PADI2 – Protein-arginine deiminase type-2, Homo sapiens (entries 1 to 150 of 301)

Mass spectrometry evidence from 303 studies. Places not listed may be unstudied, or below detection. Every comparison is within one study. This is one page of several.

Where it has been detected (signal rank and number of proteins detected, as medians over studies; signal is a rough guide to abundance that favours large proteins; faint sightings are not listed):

- HUVEC-CS cells [rank 55 of 5900 (1 study)]
- brainstem [rank 88 of 4000 (1 study)]
- soleus muscle [rank 130 of 4700 (2 studies, 110 to 140)]
- olfactory bulb [rank 120 of 3000 (2 studies)]
- skeletal muscle [rank 140 of 2100 (17 studies, middle half 120 to 160)]
- medulla oblongata [rank 170 of 2900 (1 study)]
- NB4 cells [rank 200 of 3800 (1 study)]
- iPSC-derived microglia [rank 280 of 6700 (2 studies, 230 to 320)]
- iris [rank 180 of 2800 (1 study)]
- blood neutrophils [rank 220 of 3500 (10 studies, middle half 200 to 350)]
- skeletal muscle fibers [rank 180 of 2200 (7 studies, 150 to 270)]
- white matter [rank 190 of 2000 (6 studies, 130 to 350)]
- skin tumor [rank 340 of 6500 (1 study)]
- type 2 skeletal muscle fibers [rank 190 of 1900 (1 study)]
- substantia nigra [rank 270 of 3200 (4 studies, 120 to 580)]
- intestine [rank 240 of 2600 (1 study)]
- dentate gyrus [rank 360 of 4900 (1 study)]
- neutrophils [rank 290 of 3100 (4 studies, 170 to 330)]
- brain [rank 340 of 4300 (6 studies, 120 to 540)]
- colon goblet cells [rank 450 of 6800 (1 study)]
- kidney tubular epithelial cells [rank 530 of 9200 (1 study)]
- type 1 skeletal muscle fibers [rank 240 of 1900 (1 study)]
- sputum [rank 280 of 2600 (1 study)]
- retina [rank 380 of 4100 (2 studies)]
- premotor cortex [rank 370 of 3700 (1 study)]
- perirhinal cortex [rank 450 of 4900 (1 study)]
- gingival crevicular fluid (Homo sapiens with microbial community) [rank 340 of 2500 (1 study)]
- colon mucosa [rank 440 of 3700 (4 studies, 280 to 860)]
- sensorimotor cortex [rank 410 of 3200 (1 study)]
- low-density neutrophils [rank 420 of 3200 (1 study)]
- entorhinal cortex [rank 530 of 4800 (1 study)]
- occipital cortex [rank 500 of 3800 (1 study)]
- temporal lobe [rank 520 of 3800 (1 study)]
- frontal cortex [rank 500 of 3500 (6 studies, 180 to 840)]
- middle temporal gyrus [rank 490 of 3200 (1 study)]
- cerebral cortex [rank 640 of 5500 (5 studies, 360 to 700)]
- GP2d cells [rank 700 of 6200 (1 study)]
- MDA-MB-468 cells [rank 680 of 5600 (5 studies, 390 to 1100)]
- parietal cortex [rank 560 of 3700 (1 study)]
- glioblastoma tumor [rank 540 of 3100 (1 study)]
- motor cortex [rank 540 of 3000 (1 study)]
- adipose tissue mast cells [rank 540 of 3000 (1 study)]
- dorsolateral prefrontal cortex [rank 540 of 2800 (1 study)]
- retinal pigment epithelium [rank 860 of 7100 (1 study)]
- epiretinal membrane [rank 370 of 1200 (1 study)]
- CA1 region of hippocampus [rank 800 of 5300 (1 study)]
- brain parenchyma [rank 260 of 570 (1 study)]
- hippocampus [rank 720 of 4100 (4 studies, 540 to 1000)]
- high-grade glioma [rank 690 of 3500 (2 studies)]
- breast lobules [rank 360 of 900 (1 study)]
- muscle-tendon tissue [rank 670 of 3000 (1 study)]
- meninges [rank 660 of 2800 (2 studies, 380 to 940)]
- MDA-MB-415 cells [rank 810 of 4000 (1 study)]
- amygdala [rank 530 of 1700 (1 study)]
- head and neck squamous cell carcinoma tumor [rank 1200 of 9200 (1 study)]
- leukocytes [rank 400 of 880 (1 study)]
- transplanted colon organoids [rank 920 of 4700 (1 study)]
- SNU-C5 cells (Homo sapiens with Escherichia coli) [rank 1300 of 9100 (1 study)]
- temporal cortex [rank 940 of 4800 (2 studies, 700 to 1200)]
- BT-474 cells [rank 1100 of 5800 (4 studies, 280 to 2000)]
- skin mast cells [rank 750 of 2900 (1 study)]
- colon [rank 920 of 4300 (8 studies, middle half 780 to 1300)]
- SNU-C5 cells [rank 1300 of 8000 (1 study)]
- AGS cells [rank 1000 of 5200 (2 studies, 870 to 1200)]
- vertebra bone marrow [rank 1100 of 5400 (1 study)]
- intervertebral disc (Homo sapiens with Mycobacterium tuberculosis) [rank 550 of 1400 (1 study)]
- inner limiting membrane [rank 400 of 670 (1 study)]
- cerebral thrombus [rank 350 of 530 (1 study)]
- WaGa cells (Homo sapiens with Merkel cell polyomavirus) [rank 990 of 4200 (1 study)]
- saliva (microbial community with Homo sapiens) [rank 520 of 1100 (1 study)]
- breast [rank 980 of 3900 (4 studies, 800 to 1400)]
- pelvis [rank 1200 of 5400 (1 study)]
- prefrontal cortex [rank 660 of 1600 (3 studies, 380 to 820)]
- intestinal organoid monolayers (Homo sapiens with microbial community) [rank 1300 of 6300 (1 study)]
- craniopharyngioma [rank 1000 of 3600 (1 study)]
- monocyte-derived mature dendritic cells (Homo sapiens with Human alphaherpesvirus 2) [rank 1000 of 3900 (1 study)]
- colon organoids [rank 970 of 3300 (3 studies, 840 to 2600)]
- monocyte-derived mature dendritic cells [rank 1100 of 3900 (1 study)]
- vertebra [rank 1300 of 5700 (1 study)]
- monocyte-derived mature dendritic cells (Homo sapiens with Human alphaherpesvirus 1) [rank 1100 of 3900 (1 study)]
- COR-L24 cells [rank 1600 of 8500 (1 study)]
- glioblastoma [rank 840 of 2300 (5 studies, 290 to 4300)]
- pelvis bone marrow [rank 1300 of 5500 (1 study)]
- drain fluid [rank 680 of 1500 (1 study)]
- MFM223 and MDA-MB-231 cells [rank 1500 of 6900 (1 study)]
- iPSC-derived retinal pigment epithelium [rank 1600 of 7600 (1 study)]
- feces (microbial community with Homo sapiens) [rank 730 of 1600 (1 study)]
- rectal cancer [rank 1200 of 4000 (1 study)]
- PeTa cells [rank 1100 of 3700 (1 study)]
- skull [rank 1200 of 4200 (2 studies, 950 to 1500)]
- surgical drain fluid [rank 780 of 1700 (1 study)]
- trigeminal ganglion [rank 910 of 2300 (1 study)]
- monocytes (Homo sapiens with Zika virus) [rank 1000 of 2800 (1 study)]
- cerebellum [rank 1200 of 3700 (5 studies, 590 to 1700)]
- vertebral bone marrow [rank 540 of 760 (1 study)]
- SKM-1 cells [rank 1500 of 6000 (1 study)]
- intervertebral disc [rank 720 of 1400 (1 study)]
- stem cell-derived cardiomyocyte aggregates [rank 1200 of 4000 (1 study)]
- MKL-1 cells (Homo sapiens with Merkel cell polyomavirus) [rank 1300 of 3900 (1 study)]
- monocytes [rank 1100 of 2900 (4 studies, 850 to 2000)]
- skull bone marrow [rank 1400 of 4300 (1 study)]
- Panc-1 cells [rank 1700 of 6200 (6 studies, 930 to 1800)]
- sweat [rank 640 of 940 (1 study)]
- colorectal tumor [rank 1500 of 5100 (4 studies, 1200 to 2000)]
- colorectal adenoma [rank 1500 of 5200 (2 studies, 1200 to 1900)]
- nasal mucosa [rank 1400 of 4000 (1 study)]
- SK-BR-3 cells [rank 1600 of 5600 (3 studies, 660 to 3300)]
- myotubes [rank 1500 of 4800 (1 study)]
- mammary xenograft tumor (Homo sapiens with Mus musculus) [rank 2000 of 8100 (1 study)]
- breast tumor [rank 1600 of 4800 (2 studies, 1500 to 1700)]
- uterine fluid [rank 1100 of 2400 (1 study)]
- medulloblastoma [rank 2100 of 8200 (1 study)]
- medulloblastoma tumor [rank 2100 of 8300 (1 study)]
- low-grade serous ovarian cancer cells [rank 1400 of 3400 (1 study)]
- choroid plexus organoids [rank 1900 of 6300 (1 study)]
- iPSC-derived macrophages [rank 1900 of 6400 (2 studies, 1600 to 2200)]
- cardiac fibroblasts [rank 1500 of 3900 (1 study)]
- mature monocyte-derived dendritic cells (Homo sapiens with human herpesvirus 2) [rank 1500 of 3800 (1 study)]
- mature monocyte-derived dendritic cells [rank 1500 of 3800 (1 study)]
- naive B cells [rank 1100 of 1800 (1 study)]
- mature monocyte-derived dendritic cells (Homo sapiens with human herpesvirus 1) [rank 1600 of 3800 (1 study)]
- CD8+ T cells [rank 1200 of 2100 (1 study)]
- ascending colon [rank 1300 of 2300 (1 study)]
- oral squamous cell carcinoma [rank 1900 of 4600 (1 study)]
- Purkinje cells [rank 1700 of 3400 (1 study)]
- DU145 cells [rank 2200 of 6200 (2 studies, 970 to 3500)]
- midbrain organoids [rank 2300 of 6300 (1 study)]
- peripheral blood mononuclear cells [rank 2300 of 6100 (4 studies, 1300 to 3200)]
- skin-derived mast cells [rank 1900 of 4100 (1 study)]
- bile duct [rank 2000 of 4600 (1 study)]
- OVSAHO cells [rank 2100 of 5000 (1 study)]
- Ewing sarcoma xenograft tumors (Homo sapiens with Mus musculus) [rank 2300 of 5600 (1 study)]
- MCF7 cells [rank 2800 of 8100 (4 studies, 2500 to 4300)]
- astrocytes [rank 2200 of 4800 (2 studies, 1800 to 2500)]
- A549-ACE2 cells (Homo sapiens with Severe acute respiratory syndrome coronavirus 2) [rank 2200 of 4800 (1 study)]
- kidney tubulointerstitium [rank 2600 of 6800 (1 study)]
- liver metastasis [rank 2700 of 7000 (1 study)]
- A549-ACE2 cells (Homo sapiens with Severe acute respiratory syndrome-related coronavirus) [rank 2200 of 4800 (1 study)]
- intestinal epithelial cell monolayers [rank 2400 of 5500 (1 study)]
- skin [rank 2100 of 4100 (6 studies, 1600 to 2800)]
- olfactory mucosa [rank 1900 of 3300 (1 study)]
- astrocytes (Homo sapiens with Severe acute respiratory syndrome coronavirus 2) [rank 2500 of 5600 (1 study)]
- anus [rank 1700 of 2600 (1 study)]
- myoblasts [rank 1900 of 3400 (1 study)]
- intermediate monocytes [rank 2200 of 4100 (1 study)]
- A673 cells [rank 2600 of 5900 (2 studies, 820 to 4400)]
- lung [rank 3300 of 8800 (3 studies, 1700 to 3800)]
- astrocytes (Homo sapiens with Human immunodeficiency virus 1 with Severe acute respiratory syndrome coronavirus 2) [rank 2600 of 5600 (1 study)]
- urinary bladder [rank 2400 of 4600 (1 study)]
- Merkel cell carcinoma xenograft tumor (Homo sapiens with Mus musculus) [rank 3600 of 11000 (1 study)]